# Drosophila melanogaster TwdlT – LP07342p [Q9VB86]

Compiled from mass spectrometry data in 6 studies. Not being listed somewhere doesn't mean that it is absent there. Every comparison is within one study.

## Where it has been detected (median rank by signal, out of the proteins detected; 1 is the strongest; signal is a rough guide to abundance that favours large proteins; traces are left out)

• female reproductive tract	#460 of 1700 (1 study)
• flight muscle	#860 of 2200 (1 study)
• head	#1900 of 5800 (2 studies, 230 to 3500)
• whole body	#2200 of 4900 (2 studies, 1800 to 2500)

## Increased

• Drosophila melanogaster prepupae | Lsp2 knockdown vs control | quantified only in prepupa Lsp2 KD (n=6)